Title: Os05g0445500 (Os05g0445500 protein), Oryza sativa

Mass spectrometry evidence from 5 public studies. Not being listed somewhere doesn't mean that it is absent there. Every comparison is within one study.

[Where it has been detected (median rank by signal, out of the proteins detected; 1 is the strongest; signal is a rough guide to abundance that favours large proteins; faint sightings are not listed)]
seedling	rank 420 of 4200 (1 study)
shoot (Oryza sativa with Rhizoctonia solani)	rank 830 of 4300 (1 study)
shoot	rank 890 of 4300 (1 study)
seed	rank 1100 of 6000 (1 study)
leaf	rank 3500 of 7800 (3 studies, 460 to 6700)

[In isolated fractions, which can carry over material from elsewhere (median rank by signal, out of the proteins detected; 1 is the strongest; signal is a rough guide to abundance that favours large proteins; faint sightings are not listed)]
shoot, extracellular vesicles	rank 530 of 3900 (1 study)
shoot, extracellular vesicles (Oryza sativa with Rhizoctonia solani)	rank 630 of 3300 (1 study)

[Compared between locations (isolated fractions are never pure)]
Oryza sativa; seed vs leaf: 5x higher (n=3)